Mus musculus Hes1, Transcription factor HES-1

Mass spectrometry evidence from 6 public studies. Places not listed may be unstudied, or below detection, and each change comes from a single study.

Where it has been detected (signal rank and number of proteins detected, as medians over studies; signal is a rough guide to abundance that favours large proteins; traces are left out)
  glomerulus	rank 3600 of 6300 (1 study)
  neural progenitor cells	rank 4000 of 6300 (1 study)

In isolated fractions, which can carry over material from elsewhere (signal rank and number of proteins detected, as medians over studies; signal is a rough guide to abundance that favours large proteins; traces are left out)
  embryonic stem cells, chromatin	rank 2100 of 7900 (1 study)

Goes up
  wild-type Citrobacter rodentium infection vs uninfected, in intestinal epithelial cells isolated from the colon of mice: 1.4x (n=2)

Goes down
  48 h of epiblast-like cell induction vs untreated, in mouse embryonic stem cells (E14TG2a) differentiated towards epiblast-like cells: quantified only in 0 min (n=4)
  72 h of epiblast-like cell induction vs untreated, in mouse embryonic stem cells (E14TG2a) differentiated towards epiblast-like cells: quantified only in 0 min (n=4)
  IgE, IL-4 and IL-33 vs untreated, in cultured primary mouse mast cells: 2.3x (n=4)

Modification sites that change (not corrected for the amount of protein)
  S12 phosphorylation (P35428): 24 h of epiblast-like cell induction vs untreated, in mouse embryonic stem cells (E14TG2a) differentiated towards epiblast-like cells: 11x lower (n=4)